== Protein composition of rat heart left ventricle in a cafeteria-diet obesity model [1-237 of 711] ==

Left ventricle tissue was taken from young rats fed either standard chow or a cafeteria diet from postnatal day 28, a model of diet-induced developmental obesity that produces cardiac hypertrophy and fibrosis. Samples from both diet groups are combined here to describe the ventricle's overall protein content. Proteins were digested in solution and measured by label-free LC-MS/MS.

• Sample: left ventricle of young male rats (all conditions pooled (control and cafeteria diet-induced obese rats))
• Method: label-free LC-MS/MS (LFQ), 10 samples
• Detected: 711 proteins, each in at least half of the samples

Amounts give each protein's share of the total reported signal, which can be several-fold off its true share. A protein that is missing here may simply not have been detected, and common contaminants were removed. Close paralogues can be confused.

1. Myosin-6 (Myh6) [G3V885]  15%
2. Hemoglobin subunit beta-1 (Hbb) [P02091]  7.9%
3. Hemoglobin subunit alpha-1/2 (Hba1) [P01946]  7%
4. Actin, alpha cardiac muscle 1 (Actc1/Acta2/Actg2) [P68035]  6%
5. Albumin (Alb) [P02770]  4.6%
6. Myosin light chain 3 (Myl3) [P16409]  4.1%
7. ATP synthase F(1) complex catalytic subunit beta, mitochondrial (Atp5f1b) [P10719]  3.5%
8. Myoglobin (Mb) [Q9QZ76]  2.6%
9. Tropomyosin alpha-1 chain (Tpm1) [P04692]  2.4%
10. Myosin regulatory light chain 2, ventricular/cardiac muscle isoform (Myl2) [P08733]  2.1%
11. ATP synthase F(1) complex subunit alpha, mitochondrial (Atp5f1a) [P15999]  1.4%
12. Malate dehydrogenase, mitochondrial (Mdh2) [P04636]  1.4%
13. Aconitate hydratase, mitochondrial (Aco2) [Q9ER34]  1.3%
14. Fatty acid-binding protein, heart (Fabp3) [P07483]  1.2%
15. Glyceraldehyde-3-phosphate dehydrogenase (Gapdh) [P04797]  1.1%
16. Actinin alpha 2 (Actn2) [D3ZCV0]  1%
17. Creatine kinase S-type, mitochondrial (Ckmt2) [P09605]  1%
18. Troponin T, cardiac muscle (Tnnt2) [P50753]  0.9%
19. L-lactate dehydrogenase B chain (Ldhb) [P42123]  0.87%
20. Serotransferrin (Tf) [P12346]  0.83%
21. Myosin-binding protein C, cardiac-type (Mybpc3) [P56741]  0.76%
22. Long-chain specific acyl-CoA dehydrogenase, mitochondrial (Acadl) [P15650]  0.73%
23. Isocitrate dehydrogenase [NADP], mitochondrial (Idh2) [P56574]  0.73%
24. Creatine kinase M-type (Ckm) [P00564]  0.69%
25. 3-ketoacyl-CoA thiolase, mitochondrial (Acaa2) [P13437]  0.55%
26. Hemoglobin subunit beta-2 (P11517)  0.53%
27. ADP/ATP translocase 1 (Slc25a4) [Q05962]  0.5%
28. Alpha-1-inhibitor 3 (A1i3) [P14046]  0.49%
29. Malate dehydrogenase, cytoplasmic (Mdh1) [O88989]  0.45%
30. Aspartate aminotransferase, mitochondrial (Got2) [P00507]  0.45%
31. A0A0G2JTW9  0.41%
32. Myosin-7 (Myh7) [P02564]  0.41%
33. Succinate dehydrogenase [ubiquinone] flavoprotein subunit, mitochondrial (Sdha) [Q920L2]  0.41%
34. Cytochrome c oxidase subunit 5A, mitochondrial (Cox5a) [P11240]  0.4%
35. Myomesin 2 (Myom2) [G3V7K1]  0.38%
36. Cytochrome c, somatic (Cycs) [P62898]  0.38%
37. Beta-glo (Hbb-b1) [Q6PDU6]  0.35%
38. Cytochrome b-c1 complex subunit 2, mitochondrial (Uqcrc2) [P32551]  0.33%
39. Aspartate aminotransferase, cytoplasmic (Got1) [P13221]  0.33%
40. Troponin C, slow skeletal and cardiac muscles (Tnnc1) [Q4PP99]  0.32%
41. Troponin I, cardiac muscle (Tnni3) [P23693]  0.3%
42. Cysteine and glycine-rich protein 3 (Csrp3) [P50463]  0.3%
43. NADH-ubiquinone oxidoreductase 75 kDa subunit, mitochondrial (Ndufs1) [Q66HF1]  0.3%
44. Cytochrome b-c1 complex subunit 1, mitochondrial (Uqcrc1) [Q68FY0]  0.27%
45. Acetyl-CoA acetyltransferase, mitochondrial (Acat1) [P17764]  0.27%
46. Alpha-enolase (Eno1) [P04764]  0.26%
47. Fructose-bisphosphate aldolase A (Aldoa) [P05065]  0.26%
48. Citrate synthase, mitochondrial (Cs) [Q8VHF5]  0.26%
49. 2-oxoglutarate dehydrogenase complex component E1 (Ogdh) [Q5XI78]  0.25%
50. Glycogen phosphorylase, muscle form (Pygm) [P09812]  0.25%
51. Triosephosphate isomerase (Tpi1) [P48500]  0.25%
52. Heat shock cognate 71 kDa protein (Hspa8) [P63018]  0.25%
53. Alpha-1-macroglobulin (A1m) [Q63041]  0.25%
54. Tropomyosin 3 (Tpm3) [A0A140TAF0]  0.24%, detected in 9 of 10
55. Phosphoglycerate kinase 1 (Pgk1) [P16617]  0.24%
56. Pyruvate kinase PKM (Pkm) [P11980]  0.24%
57. L-lactate dehydrogenase A chain (Ldha) [P04642]  0.24%
58. Phosphatidylethanolamine-binding protein 1 (Pebp1) [P31044]  0.23%
59. Electron transfer flavoprotein subunit alpha, mitochondrial (Etfa) [P13803]  0.22%
60. ATP synthase peripheral stalk subunit d, mitochondrial (Atp5pd) [P31399]  0.22%
61. LIM domain binding 3 (Ldb3) [A0A096MJ01]  0.22%
62. ATP synthase peripheral stalk subunit F6, mitochondrial (Atp5pf) [P21571]  0.22%
63. Calsequestrin-2 (Casq2) [P51868]  0.22%
64. Dihydrolipoyl dehydrogenase, mitochondrial (Dld) [Q6P6R2]  0.21%
65. Sarcoplasmic/endoplasmic reticulum calcium ATPase 2 (Atp2a2) [P11507]  0.21%
66. 60 kDa heat shock protein, mitochondrial (Hspd1) [P63039]  0.21%
67. Cytochrome c oxidase subunit 6B1 (Cox6b1) [D3ZSB0]  0.2%
68. Very long-chain specific acyl-CoA dehydrogenase, mitochondrial (Acadvl) [P45953]  0.19%
69. Pyruvate dehydrogenase E1 component subunit beta, mitochondrial (Pdhb) [P49432]  0.18%
70. Cytochrome c oxidase subunit 4 isoform 1, mitochondrial (Cox4i1) [P10888]  0.18%
71. ES1 protein homolog, mitochondrial (P56571)  0.18%
72. Methylmalonate-semialdehyde/malonate-semialdehyde dehydrogenase [acylating], mitochondrial (Aldh6a1) [Q02253]  0.17%
73. Trifunctional enzyme subunit alpha, mitochondrial (Hadha) [Q64428]  0.17%
74. Dihydrolipoyllysine-residue acetyltransferase component of pyruvate dehydrogenase complex, mitochondrial (Dlat) [P08461]  0.17%
75. Alpha-crystallin B chain (Cryab) [P23928]  0.17%
76. Cytochrome b-c1 complex subunit 7 (LOC685596) [B2RYS2]  0.17%
77. Myomesin-1 (Myom1) [A0A0G2K5P5]  0.16%
78. Alpha-2-HS-glycoprotein (Ahsg) [P24090]  0.16%
79. Superoxide dismutase [Cu-Zn] (Sod1) [P07632]  0.15%
80. ATP synthase peripheral stalk subunit OSCP, mitochondrial (Atp5po) [Q06647]  0.15%
81. Phosphoglycerate mutase 2 (Pgam2) [P16290]  0.15%
82. Desmin (Des) [P48675]  0.15%
83. Aldehyde dehydrogenase, mitochondrial (Aldh2) [P11884]  0.15%
84. Hemopexin (Hpx) [P20059]  0.14%
85. NAD(P) transhydrogenase, mitochondrial (Nnt) [Q5BJZ3]  0.14%
86. Histone H4 (H4c2) [P62804]  0.14%
87. Complement C3 (C3) [P01026]  0.14%
88. Enoyl-CoA hydratase, mitochondrial (Echs1) [P14604]  0.14%
89. Galectin-1 (Lgals1) [P11762]  0.14%
90. Sarcalumenin (Srl) [F1LWG8]  0.14%
91. Peroxiredoxin-2 (Prdx2) [P35704]  0.14%
92. Electron transfer flavoprotein subunit beta (Etfb) [Q68FU3]  0.14%
93. Pyruvate dehydrogenase E1 component subunit alpha, somatic form, mitochondrial (Pdha1) [P26284]  0.14%
94. Nucleoside diphosphate kinase B (Nme2) [P19804]  0.13%
95. NADH dehydrogenase [ubiquinone] flavoprotein 2, mitochondrial (Ndufv2) [P19234]  0.13%
96. Trifunctional enzyme subunit beta, mitochondrial (Hadhb) [Q60587]  0.13%
97. Spectrin alpha chain, non-erythrocytic 1 (Sptan1) [A0A0G2K1Y8]  0.13%
98. Actin, cytoplasmic 1 (Actb/Actg1) [P60711]  0.13%
99. Thioredoxin-dependent peroxide reductase, mitochondrial (Prdx3) [Q9Z0V6]  0.13%
100. Vinculin (Vcl) [P85972]  0.13%
101. Fumarate hydratase, mitochondrial (Fh) [P14408]  0.12%
102. Hydroxyacyl-coenzyme A dehydrogenase, mitochondrial (Hadh) [Q9WVK7]  0.12%
103. Peroxiredoxin-6 (Prdx6) [O35244]  0.12%
104. Stress-70 protein, mitochondrial (Hspa9) [P48721]  0.12%
105. Solute carrier family 25 member 3 (Slc25a3) [P16036]  0.11%
106. Electron transfer flavoprotein-ubiquinone oxidoreductase, mitochondrial (Etfdh) [Q6UPE1]  0.11%
107. Succinyl-CoA:3-ketoacid coenzyme A transferase 1, mitochondrial (Oxct1) [B2GV06]  0.11%
108. Non-selective voltage-gated ion channel VDAC1 (Vdac1) [Q9Z2L0]  0.11%
109. NADH dehydrogenase [ubiquinone] flavoprotein 1, mitochondrial (Ndufv1) [Q5XIH3]  0.11%
110. Elongation factor 1-alpha 2 (Eef1a2) [P62632]  0.11%
111. NADH dehydrogenase [ubiquinone] iron-sulfur protein 3, mitochondrial (Ndufs3) [D3ZG43]  0.11%
112. Short-chain specific acyl-CoA dehydrogenase, mitochondrial (Acads) [P15651]  0.11%
113. Creatine kinase B-type (Ckb) [P07335]  0.11%
114. PDZ and LIM domain protein 5 (Pdlim5) [Q62920]  0.1%
115. Cytochrome b-c1 complex subunit Rieske, mitochondrial (Uqcrfs1) [P20788]  0.1%
116. Cardiac titin N2B isoform (Q7TMZ9)  0.1%
117. Long-chain-fatty-acid--CoA ligase 1 (Acsl1) [P18163]  0.1%
118. Dihydrolipoyllysine-residue succinyltransferase component of 2-oxoglutarate dehydrogenase complex, mitochondrial (Dlst) [Q01205]  0.1%
119. Aldo-keto reductase family 1 member B1 (Akr1b1) [P07943]  0.1%
120. Tubulin beta-4B chain (Tubb4b/Tubb2b) [Q6P9T8]  0.1%
121. Heat shock protein HSP 90-beta (Hsp90ab1) [P34058]  0.098%
122. Acyl-coenzyme A thioesterase 2, mitochondrial (Acot2/Acot1) [O55171]  0.098%
123. Cysteine-rich protein 2 (Crip2) [P36201]  0.098%
124. Alpha-1-antiproteinase (Serpina1) [P17475]  0.097%
125. AHNAK nucleoprotein (Ahnak) [A0A0G2JUA5]  0.097%
126. Cytochrome c oxidase subunit 2 (Mt-co2) [P00406]  0.096%
127. Four and a half LIM domains protein 2 (Fhl2) [O35115]  0.095%
128. Tubulin alpha-4A chain (Tuba4a) [Q5XIF6]  0.094%
129. Elongation factor Tu, mitochondrial (Tufm) [P85834]  0.093%
130. Cytochrome c-1 (Cyc1) [D3ZFQ8]  0.092%
131. Fatty acid-binding protein, adipocyte (Fabp4) [P70623]  0.091%
132. Enoyl-CoA delta isomerase 1, mitochondrial (Eci1) [P23965]  0.089%
133. Nebulette (Nebl) [A0A0G2JWS2]  0.089%
134. NADH dehydrogenase [ubiquinone] iron-sulfur protein 2, mitochondrial (Ndufs2) [Q641Y2]  0.089%
135. Cytochrome c oxidase subunit 5B, mitochondrial (Cox5b) [P12075]  0.088%
136. Superoxide dismutase [Mn], mitochondrial (Sod2) [P07895]  0.087%
137. Carbonic anhydrase 1 (Ca1) [B0BNN3]  0.085%
138. Peroxiredoxin-5, mitochondrial (Prdx5) [Q9R063]  0.085%
139. Histone H2B type 1 (Hist1h2bl) [Q00715]  0.083%
140. Medium-chain specific acyl-CoA dehydrogenase, mitochondrial (Acadm) [P08503]  0.082%
141. Cytochrome b-c1 complex subunit 6, mitochondrial (Uqcrh) [Q5M9I5]  0.081%
142. NADH dehydrogenase [ubiquinone] 1 alpha subcomplex subunit 8 (Ndufa8) [A0A0G2JVL6]  0.079%
143. 14-3-3 protein epsilon (Ywhae) [P62260]  0.076%
144. Carbonic anhydrase 2 (Ca2) [P27139]  0.076%
145. Histone H2A.J (H2aj/H2ac25) [A9UMV8]  0.076%
146. Serine protease inhibitor A3K (Serpina3k) [P05545]  0.076%
147. Succinyl-CoA ligase subunit beta (Sucla2) [F1LM47]  0.075%
148. 3-hydroxyacyl-CoA dehydrogenase type-2 (Hsd17b10) [O70351]  0.074%
149. Heat shock protein beta-6 (Hspb6) [P97541]  0.071%
150. Caveolae-associated protein 1 (Cavin1) [P85125]  0.07%
151. Ig kappa chain C region, B allele (LOC500183) [P01835]  0.07%
152. Glutathione peroxidase 1 (Gpx1) [P04041]  0.069%
153. Acyl-CoA-binding protein (Dbi) [P11030]  0.069%
154. 10 kDa heat shock protein, mitochondrial (Hspe1) [P26772]  0.068%
155. NADH dehydrogenase [ubiquinone] 1 alpha subcomplex subunit 10, mitochondrial (Ndufa10) [Q561S0]  0.068%
156. Beta-enolase (Eno3) [P15429]  0.067%
157. Peroxiredoxin-1 (Prdx1) [Q63716]  0.067%
158. Calmodulin-3 (Calm3/Calm2/Calm1) [P0DP31]  0.066%
159. Glucose-6-phosphate isomerase (Gpi) [Q6P6V0]  0.065%
160. NADH dehydrogenase [ubiquinone] 1 beta subcomplex subunit 10 (Ndufb10) [D4A0T0]  0.064%
161. NADH dehydrogenase [ubiquinone] iron-sulfur protein 4, mitochondrial (Ndufs4) [Q5XIF3]  0.064%
162. 2,4-dienoyl-CoA reductase [(3E)-enoyl-CoA-producing], mitochondrial (Decr1) [Q64591]  0.064%
163. Isocitrate dehydrogenase [NAD] subunit alpha, mitochondrial (Idh3a) [Q99NA5]  0.062%
164. Ndufa4 [B2RZD6]  0.062%, detected in 9 of 10
165. Succinate--CoA ligase [ADP/GDP-forming] subunit alpha, mitochondrial (Suclg1) [P13086]  0.062%
166. Succinate dehydrogenase [ubiquinone] iron-sulfur subunit, mitochondrial (Sdhb) [P21913]  0.061%
167. Glioblastoma amplified sequence (Nipsnap2) [Q5RK08]  0.061%
168. Spectrin beta chain (Sptbn1) [G3V6S0]  0.06%
169. Glycogen phosphorylase, brain form (Pygb) [P53534]  0.059%
170. Annexin A6 (Anxa6) [P48037]  0.059%
171. Phosphoglycerate mutase 1 (Pgam1) [P25113]  0.058%
172. Vitamin D-binding protein (Gc) [P04276]  0.057%
173. Murinoglobulin 1 (Mug1) [D4A6E3]  0.057%
174. Myozenin 2 (Myoz2) [A0A0G2KAQ5]  0.056%
175. Apolipoprotein A-I (Apoa1) [P04639]  0.055%
176. Peptidyl-prolyl cis-trans isomerase A (Ppia) [P10111]  0.055%
177. Protein NDRG2 (Ndrg2) [Q8VBU2]  0.054%
178. Amine oxidase [flavin-containing] A (Maoa) [P21396]  0.054%
179. NADH dehydrogenase [ubiquinone] iron-sulfur protein 6, mitochondrial (Ndufs6) [D3ZCZ9]  0.052%
180. Complement component 1 Q subcomponent-binding protein, mitochondrial (C1qbp) [O35796]  0.052%
181. Ig gamma-2A chain C region (Igg-2a) [P20760]  0.052%
182. 3-hydroxyisobutyrate dehydrogenase, mitochondrial (Hibadh) [P29266]  0.051%
183. Parkinson disease protein 7 homolog (Park7) [O88767]  0.051%
184. Medium-chain acyl-CoA ligase ACSF2, mitochondrial (Acsf2) [Q499N5]  0.051%
185. Carnitine O-palmitoyltransferase 2, mitochondrial (Cpt2) [P18886]  0.051%
186. ATP synthase peripheral stalk subunit b, mitochondrial (Atp5pb) [P19511]  0.051%
187. Delta(3,5)-Delta(2,4)-dienoyl-CoA isomerase, mitochondrial (Ech1) [Q62651]  0.05%
188. NADH dehydrogenase [ubiquinone] iron-sulfur protein 5 (Ndufs5) [B5DEL8]  0.049%
189. NADH dehydrogenase [ubiquinone] 1 alpha subcomplex subunit 9, mitochondrial (Ndufa9) [Q5BK63]  0.049%
190. ATP synthase F(0) complex subunit e, mitochondrial (Atp5me) [P29419]  0.048%
191. Cytochrome c oxidase subunit 6C-2 (Cox6c2/Cox6c1) [P11951]  0.048%
192. Adenylate kinase isoenzyme 1 (Ak1) [P39069]  0.048%
193. ATP synthase F(0) complex subunit k, mitochondrial (Atp5mk) [Q9JJW3]  0.047%
194. Transitional endoplasmic reticulum ATPase (Vcp) [P46462]  0.046%
195. Erythrocyte membrane protein band 4.1-like 2 (Epb41l2) [D3ZAY2]  0.045%, detected in 8 of 10
196. ATP-dependent 6-phosphofructokinase, muscle type (Pfkm) [P47858]  0.045%
197. Ubiquitin-ribosomal protein eS31 fusion protein (Rps27a/Uba52/Ubb/…) [P62982]  0.044%
198. Carnitine O-acetyltransferase (Crat) [Q704S8]  0.044%
199. MICOS complex subunit Mic60 (Immt) [Q3KR86]  0.044%
200. Phosphoglucomutase-1 (Pgm1) [P38652]  0.044%
201. NADH dehydrogenase [ubiquinone] 1 beta subcomplex subunit 8, mitochondrial (Ndufb8) [B2RYS8]  0.044%
202. ATP synthase F(1) complex subunit gamma, mitochondrial (Atp5f1c) [P35435]  0.043%
203. Acyl carrier protein (LOC683884) [D3ZF13]  0.042%
204. Ubiquinone biosynthesis protein COQ9, mitochondrial (Coq9) [Q68FT1]  0.042%
205. Bag3 [Q5U2U8]  0.042%
206. Elongation factor 2 (Eef2) [P05197]  0.041%
207. Laminin subunit gamma-1 (Lamc1) [F1MAA7]  0.041%
208. NADH dehydrogenase [ubiquinone] 1 alpha subcomplex subunit 13 (Ndufa13) [D3ZE15]  0.04%
209. ATP synthase F(0) complex subunit f, mitochondrial (Atp5mf) [D3ZAF6]  0.04%
210. Annexin A5 (Anxa5) [P14668]  0.04%
211. Glutathione S-transferase Mu 2 (Gstm2) [P08010]  0.04%
212. Glutathione S-transferase omega-1 (Gsto1) [Q9Z339]  0.039%
213. ATP synthase F(0) complex subunit g, mitochondrial (Atp5mg) [Q6PDU7]  0.039%
214. Endoplasmic reticulum chaperone BiP (Hspa5) [P06761]  0.038%
215. Prelamin-A/C (Lmna) [P48679]  0.038%
216. Tripartite motif-containing protein 72 (Trim72) [A0JPQ4]  0.038%, detected in 9 of 10
217. Histone H1.4 (H1-4) [P15865]  0.037%
218. NADH dehydrogenase [ubiquinone] 1 alpha subcomplex subunit 5 (Ndufa5) [Q63362]  0.037%
219. Succinyl-CoA ligase subunit beta (Suclg2) [F1LPV8]  0.037%
220. Acetyl-coenzyme A synthetase (Acss1) [D3ZZN3]  0.037%
221. Fibrinogen alpha chain (Fga) [P06399]  0.036%
222. Non-selective voltage-gated ion channel VDAC3 (Vdac3) [Q9R1Z0]  0.036%
223. Plasminogen (Plg) [Q01177]  0.035%
224. Methanethiol oxidase (Selenbp1) [Q8VIF7]  0.034%
225. Carboxylesterase 1C (Ces1c) [P10959]  0.034%
226. Laminin subunit alpha 2 (Lama2) [F1M614]  0.033%
227. Heat shock protein beta-1 (Hspb1) [P42930]  0.033%
228. Apolipoprotein A-IV (Apoa4) [P02651]  0.033%
229. Eukaryotic translation initiation factor 5A-1 (Eif5a) [Q3T1J1]  0.033%
230. Four and a half LIM domains protein 1 (Fhl1) [Q9WUH4]  0.032%
231. Haptoglobin (Hp) [P06866]  0.032%
232. Gelsolin (Gsn) [Q68FP1]  0.032%
233. Branched-chain-amino-acid aminotransferase, mitochondrial (Bcat2) [O35854]  0.032%
234. Sodium/potassium-transporting ATPase subunit alpha-1 (Atp1a1/Atp1a3/Atp1a2) [P06685]  0.032%
235. NADH dehydrogenase [ubiquinone] iron-sulfur protein 8, mitochondrial (Ndufs8) [B0BNE6]  0.031%
236. Thioredoxin (Txn) [P11232]  0.031%
237. NADH dehydrogenase [ubiquinone] 1 alpha subcomplex subunit 2 (Ndufa2) [D3ZS58]  0.031%

The cardiac myosin heavy chain Myh6 far outranks the beta isoform Myh7, as expected for adult rodent ventricle, and the rest of the top is built from sarcomere components (actin, Myl2, Myl3, troponins, Mybpc3) and mitochondrial energy metabolism, including fatty acid oxidation enzymes such as Acadl and Acaa2 and the heart-type fatty acid-binding protein Fabp3. Hemoglobin, albumin, transferrin and other plasma proteins come from blood retained in the tissue.